Mycobacterium tuberculosis Alanine and proline-rich secreted protein Apa (apa) [P9WIR7]

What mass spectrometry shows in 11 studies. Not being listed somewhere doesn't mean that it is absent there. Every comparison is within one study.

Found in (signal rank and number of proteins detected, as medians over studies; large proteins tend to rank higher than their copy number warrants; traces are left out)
  cultured cells — rank 580 of 2100 (10 studies, middle half 170 to 1100)

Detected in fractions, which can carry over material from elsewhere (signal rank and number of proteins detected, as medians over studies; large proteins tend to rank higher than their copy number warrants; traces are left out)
  cultured cells, culture medium — rank 93 of 730 (1 study)

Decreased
  DETA/NO (20 h) vs untreated — Mycobacterium tuberculosis H37Rv cultured in Middlebrook 7H9 broth — 2.7x (n=3)